UTP11 (U3 small nucleolar RNA-associated protein 11) in Gallus gallus [E1BU24]

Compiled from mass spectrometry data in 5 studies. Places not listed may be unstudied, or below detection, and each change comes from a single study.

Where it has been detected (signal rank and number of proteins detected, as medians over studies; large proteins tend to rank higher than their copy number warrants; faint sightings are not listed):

- DT40 cells	no. 2300 of 5100 (2 studies, 2100 to 2400)
- bursa of Fabricius (Gallus gallus with Reticuloendotheliosis virus)	no. 2400 of 5600 (1 study)
- chondrogenic micromass culture	no. 2600 of 5900 (1 study)

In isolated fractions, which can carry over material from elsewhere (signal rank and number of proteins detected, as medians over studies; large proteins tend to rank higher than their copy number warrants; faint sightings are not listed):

- DT40 cells, chromatin	no. 1100 of 4200 (1 study)

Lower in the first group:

- chondrogenic micromass cultures from chicken embryonic limb bud chondroprogenitor cells; day 15 vs day 1 of chondrogenic culture: 2.4× (n=3)
- chondrogenic micromass cultures from chicken embryonic limb bud chondroprogenitor cells; day 6 vs day 1 of chondrogenic culture: 4.7× (n=3)

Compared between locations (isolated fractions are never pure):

- Gallus gallus embryo cells; migrasomes (collagen) vs cell body: 3.1× lower (n=3)
- Gallus gallus embryo cells; migrasomes (trypsin) vs cell body: 3.4× lower (n=2)